**RNA-binding protein Raly (Raly) in Mus musculus (entries 1 to 228 of 456)**

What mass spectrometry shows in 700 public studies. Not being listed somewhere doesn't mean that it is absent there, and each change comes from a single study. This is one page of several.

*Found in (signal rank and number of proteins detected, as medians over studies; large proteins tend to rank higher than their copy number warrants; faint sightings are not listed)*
- J774A.1 cells; #210 of 5900 (1 study)
- MEF cells; #200 of 5100 (1 study)
- MH22a cells; #220 of 6300 (1 study)
- E0771 cells; #250 of 6000 (1 study)
- BMA3.1A7 cells; #260 of 5500 (1 study)
- spinal cord stem cell cultures; #260 of 4900 (1 study)
- spleen B cells; #290 of 5900 (2 studies, 280 to 300)
- blood progenitor cells; #350 of 8300 (1 study)
- bone marrow monocytes; #250 of 4100 (1 study)
- bone marrow inflammatory monocytes; #360 of 6700 (1 study)
- induced regulatory T cells; #280 of 3800 (1 study)
- forebrain; #400 of 7600 (1 study)
- Hoxb8-FL cells; #240 of 2600 (1 study)
- hematopoietic progenitor cells; #380 of 6600 (1 study)
- neocortex; #340 of 5100 (1 study)
- posterior presomitic mesoderm; #420 of 7400 (1 study)
- naive CD8+ T cells; #330 of 4700 (2 studies, 230 to 440)
- B cells; #380 of 6000 (3 studies, 350 to 1400)
- somites; #420 of 7500 (1 study)
- anterior presomitic mesoderm; #430 of 7500 (1 study)
- Neuro-2a cells; #360 of 5200 (4 studies, 330 to 750)
- mast cells; #410 of 6600 (1 study)
- kidney medullary cells; #330 of 4200 (1 study)
- peritoneal mast cells; #360 of 4700 (1 study)
- natural killer cells; #360 of 4600 (1 study)
- leukemia stem cells; #410 of 6100 (2 studies, 360 to 450)
- CD8+ T cells; #420 of 6500 (15 studies, middle half 300 to 580)
- mIMCD-3 cells; #370 of 5100 (2 studies, 290 to 460)
- head; #410 of 5800 (1 study)
- lung adenocarcinoma cells; #400 of 5500 (1 study)
- CD4+ T cells; #430 of 6100 (9 studies, middle half 360 to 520)
- neuroblastoma tumor; #500 of 8200 (2 studies, 470 to 530)
- T-cell blasts; #350 of 4100 (1 study)
- intestinal crypts; #340 of 3800 (2 studies, 200 to 480)
- GT1-7 cells; #360 of 4200 (1 study)
- spinal cord macrophages; #520 of 8400 (1 study)
- IMG microglial cells; #510 of 7700 (2 studies, 410 to 600)
- activated B cells; #510 of 7800 (2 studies, 380 to 650)
- pancreatic cancer organoids; #420 of 5100 (1 study)
- peritoneal exudate cells; #400 of 4700 (1 study)
- bone marrow pro/pre-B cells; #380 of 4200 (1 study)
- preMegE bone marrow progenitors; #390 of 4200 (1 study)
- MutuDC cells; #490 of 6400 (1 study)
- B16-F10 cells; #520 of 7400 (1 study)
- T cells; #440 of 5100 (4 studies, 170 to 650)
- liver sinusoidal endothelial cells; #510 of 6500 (1 study)
- pelvis; #500 of 6100 (1 study)
- forebrain excitatory neurons; #450 of 4700 (1 study)
- colon epithelium (Mus musculus with Citrobacter rodentium); #520 of 6300 (1 study)
- neural retina; #520 of 6200 (2 studies, 490 to 560)
- cytotoxic T cells; #540 of 6600 (5 studies, 400 to 610)
- cultured microglia; #560 of 7000 (1 study)
- primary myoblasts; #480 of 5000 (2 studies, 320 to 640)
- immortalized bone marrow-derived macrophages; #460 of 4400 (5 studies, 380 to 3200)
- macrophages; #510 of 5500 (2 studies, 400 to 620)
- spermatogonia; #530 of 5900 (2 studies, 490 to 570)
- splenic red pulp macrophages; #550 of 6400 (1 study)
- cortical projection neurons; #260 of 1400 (1 study)
- marginal zone B cells; #490 of 4900 (1 study)
- splenic marginal zone B cells; #490 of 4900 (1 study)
- lung tumor-derived cells; #300 of 1800 (1 study)
- forearm bone; #560 of 6400 (1 study)
- tail tendon; #340 of 2300 (1 study)
- blood basophils; #430 of 3700 (1 study)
- fibroblasts; #560 of 6400 (2 studies, 530 to 600)
- intestinal organoids; #480 of 4600 (3 studies, 330 to 1200)
- preCFU-E bone marrow progenitors; #470 of 4400 (1 study)
- Y1 cells; #420 of 3400 (1 study)
- microglia; #560 of 6000 (9 studies, middle half 450 to 610)
- CLU177 cells; #460 of 4100 (1 study)
- LLC cells; #540 of 5500 (1 study)
- neural stem cells; #460 of 4000 (3 studies, 430 to 940)
- muscle stem cells; #560 of 5900 (2 studies, 530 to 600)
- embryonic stem cells; #520 of 5000 (25 studies, middle half 370 to 740)
- alveolar type 2 cells; #460 of 3700 (1 study)
- spermatocytes; #630 of 7000 (1 study)
- spleen; #590 of 6100 (13 studies, middle half 460 to 810)
- EpH4 cells; #320 of 1800 (1 study)
- peritoneal macrophages; #630 of 6800 (1 study)
- LM3 cells; #580 of 5800 (1 study)
- glomerular endothelial cells; #490 of 4000 (1 study)
- pre-B cells; #420 of 3000 (2 studies)
- small cell lung cancer cells; #590 of 5700 (1 study)
- intestinal epithelial cells; #670 of 7300 (1 study)
- AML cells; #590 of 5600 (1 study)
- lymph node T cells; #670 of 7000 (1 study)
- embryo head; #690 of 7400 (1 study)
- cardiac outflow tract; #640 of 6200 (1 study)
- activated CD4+ T cells; #550 of 4600 (2 studies, 530 to 580)
- inhibitory forebrain neurons; #500 of 3800 (1 study)
- γδT17 cells; #640 of 6100 (1 study)
- NIH-3T3 cells; #570 of 4600 (8 studies, middle half 430 to 690)
- B16 cells; #630 of 5600 (1 study)
- hematopoietic stem cells; #330 of 1500 (3 studies, 210 to 400)
- tenocytes; #670 of 6200 (1 study)
- thymus; #760 of 7800 (3 studies, 420 to 790)
- pluripotent stem cells; #730 of 7000 (1 study)
- rod photoreceptors; #280 of 1100 (1 study)
- Hoxb8 progenitor cells; #600 of 4800 (1 study)
- BV-2 cells; #690 of 6000 (5 studies, 430 to 1300)
- femur; #540 of 3700 (2 studies, 420 to 670)
- naive CD4+ T cells; #530 of 3500 (4 studies, 370 to 1100)
- Ba/F3 cells; #640 of 4900 (3 studies, 490 to 680)
- Pfa1 cells; #580 of 4100 (1 study)
- lung endothelial cells; #280 of 900 (1 study)
- skin fibroblasts; #680 of 5400 (1 study)
- ovary; #770 of 6900 (2 studies, 560 to 980)
- C2C12 cells; #730 of 6100 (2 studies, 670 to 790)
- small intestine epithelium; #620 of 4200 (2 studies, 480 to 750)
- mesangial cells; #570 of 3500 (1 study)
- pancreatic cancer cells; #810 of 7100 (1 study)
- activated T cells; #460 of 2300 (1 study)
- cancer-associated fibroblasts; #720 of 5500 (1 study)
- CGR8 cells; #760 of 6000 (1 study)
- mammary tumor cells; #510 of 2800 (2 studies, 380 to 650)
- RAW264.7 cells; #610 of 3800 (6 studies, 230 to 850)
- cecal submucosal edema; #450 of 2100 (1 study)
- colon (Mus musculus with Citrobacter rodentium); #680 of 4700 (1 study)
- embryonic fibroblasts; #710 of 4800 (26 studies, middle half 540 to 1000)
- heart endothelial cells; #290 of 820 (1 study)
- mammary xenograft tumor (Homo sapiens with Mus musculus); #920 of 8100 (1 study)
- Th17 cells; #700 of 4600 (2 studies, 650 to 740)
- pancreatic epithelial cells; #750 of 5400 (1 study)
- osteoclasts; #600 of 3400 (1 study)
- retina; #570 of 3000 (16 studies, middle half 430 to 860)
- colon crypt stem cells; #420 of 1600 (1 study)
- blood myeloid cells; #820 of 6000 (1 study)
- synovial fluid cells; #600 of 3100 (1 study)
- distal colon; #820 of 6000 (1 study)
- splenic CD4+ T cells; #440 of 1700 (1 study)
- gastruloids; #760 of 5000 (1 study)
- kidney glomerulus; #1000 of 8800 (1 study)
- proximal colon; #840 of 5900 (1 study)
- Hepa 1-6 cells; #860 of 6100 (2 studies, 850 to 870)
- Th2 cells; #930 of 7200 (2 studies, 760 to 1100)
- colon epithelial cells; #760 of 4700 (5 studies, 660 to 1500)
- bone marrow neutrophils; #680 of 3700 (4 studies, 480 to 830)
- hepatoma cells; #1000 of 8600 (1 study)
- cortical neurons (Mus musculus with West Nile virus); #780 of 4800 (1 study)
- activated splenocytes; #800 of 5000 (1 study)
- podocytes; #830 of 5500 (2 studies, 680 to 980)
- glomerulus; #740 of 4200 (5 studies, 220 to 740)
- cortical GFP-negative cells; #720 of 3900 (2 studies, 710 to 720)
- calvaria; #790 of 4600 (1 study)
- bone marrow-derived macrophages; #770 of 4300 (12 studies, middle half 590 to 910)
- N9 microglia; #940 of 6300 (1 study)
- skeletal muscle endothelial cells; #340 of 810 (1 study)
- lung tumor; #840 of 5000 (2 studies, 720 to 960)
- sublingual gland; #750 of 3900 (1 study)
- neural progenitor cells; #590 of 2400 (3 studies, 280 to 840)
- retinal progenitor cells; #840 of 4700 (1 study)
- cortical neurons; #880 of 5200 (8 studies, middle half 760 to 1400)
- bone marrow-derived dendritic cells (Mus musculus with Murine coronavirus); #620 of 2600 (1 study)
- AML12 cells; #790 of 4100 (3 studies, 620 to 850)
- nucleus pulposus; #810 of 4300 (1 study)
- jejunum; #850 of 4500 (4 studies, 680 to 1300)
- Renca cells; #380 of 920 (1 study)
- paw skin; #1100 of 6900 (2 studies, 1000 to 1100)
- glomeruli; #1300 of 9700 (1 study)
- bone marrow; #670 of 2600 (5 studies, 490 to 980)
- dorsal root ganglion macrophages; #560 of 1900 (1 study)
- colon absorptive progenitor cells; #540 of 1600 (1 study)
- immortalized macrophages; #780 of 3400 (2 studies, 390 to 1200)
- blastocyst; #870 of 4200 (5 studies, 690 to 1100)
- NSC-34 cells; #1100 of 6300 (1 study)
- intestine; #1200 of 7600 (3 studies, 410 to 1500)
- colon enterocytes; #540 of 1500 (1 study)
- kidney abscess (Mus musculus with Staphylococcus aureus); #640 of 2100 (1 study)
- ileum; #870 of 3800 (2 studies, 690 to 1100)
- preosteoclasts; #1100 of 5600 (1 study)
- cortical thymic epithelial cells; #780 of 2900 (1 study)
- Hoxb8-derived neutrophils; #910 of 3900 (1 study)
- LSK hematopoietic stem and progenitor cells; #570 of 1500 (1 study)
- thoracic aorta; #1300 of 7900 (1 study)
- CT26 cells; #690 of 2100 (1 study)
- dorsal root ganglion; #1300 of 7900 (3 studies, 1200 to 2500)
- cortical cultures (Mus musculus with Human alphaherpesvirus 1); #960 of 4100 (1 study)
- hepatocytes; #1200 of 6600 (3 studies, 880 to 1900)
- cortical cultures; #990 of 4200 (1 study)
- ML-1 cells; #1300 of 7000 (1 study)
- KP-1 cells; #930 of 3600 (1 study)
- back skin; #940 of 3600 (1 study)
- MIN6 cells; #1200 of 5600 (2 studies, 960 to 1400)
- NCU10K cells; #940 of 3600 (1 study)
- heart infarct border zone; #850 of 2900 (1 study)
- abscess interface (Mus musculus with Staphylococcus aureus); #740 of 2200 (1 study)
- colon; #920 of 3300 (12 studies, middle half 860 to 1200)
- Paneth cells; #1100 of 4600 (1 study)
- circle of Willis; #1000 of 4000 (1 study)
- cortical astrocytes; #1300 of 6500 (1 study)
- Paneth cells (Mus musculus with Salmonella enterica); #1100 of 4600 (1 study)
- liver endothelial cells; #1100 of 4100 (1 study)
- lung; #1200 of 5400 (20 studies, middle half 870 to 1500)
- submandibular gland; #1000 of 3900 (1 study)
- iKras PDAC cells; #1200 of 5100 (1 study)
- cone photoreceptors; #560 of 1100 (1 study)
- colon secretory progenitor cells; #570 of 1100 (1 study)
- tendon; #920 of 3000 (2 studies, 510 to 1300)
- gastric epithelial cells; #1100 of 4400 (1 study)
- alveolar macrophages; #1100 of 4000 (1 study)
- embryo; #1300 of 5400 (2 studies, 430 to 2100)
- liver-recruited macrophages; #1200 of 4600 (1 study)
- lung neutrophils; #1100 of 4000 (2 studies, 540 to 1700)
- colon tuft cells; #510 of 830 (1 study)
- Pfa1 embryonic fibroblasts; #780 of 1900 (1 study)
- small intestine; #1400 of 6000 (2 studies, 1300 to 1500)
- gonadal white adipocytes; #1600 of 7600 (1 study)
- muscle satellite cells; #940 of 2700 (1 study)
- lymph node fibroblastic reticular cells; #960 of 2800 (1 study)
- fetal liver HSPCs; #1100 of 3800 (1 study)
- intestinal crypt (Paneth cell-enriched); #580 of 1000 (1 study)
- bone marrow-derived dendritic cells; #1000 of 2900 (2 studies, 750 to 1200)
- lens; #1000 of 3100 (2 studies, 910 to 1100)
- cecum; #1200 of 4200 (1 study)
- forepaw; #1100 of 3500 (1 study)
- brain endothelial cells; #1000 of 3100 (7 studies, 330 to 2400)
- diaphragm; #1500 of 6100 (1 study)
- Hoxb8-derived macrophages; #1200 of 4300 (1 study)
- cardiac endothelial cells; #880 of 2100 (1 study)
- colonic mucus; #750 of 1500 (1 study)
- cornea; #650 of 1100 (1 study)
- cerebral microvessels; #930 of 2300 (1 study)
- peripheral nerve; #1100 of 2900 (1 study)
- ear dermis; #880 of 2000 (1 study)
- visceral adipose tissue; #1600 of 6300 (2 studies, 1300 to 1900)
- cerebellum; #1200 of 3600 (11 studies, middle half 720 to 1300)
- bEnd.3 cells; #1500 of 5300 (2 studies, 900 to 2100)
- testis; #1500 of 5500 (8 studies, middle half 1000 to 1800)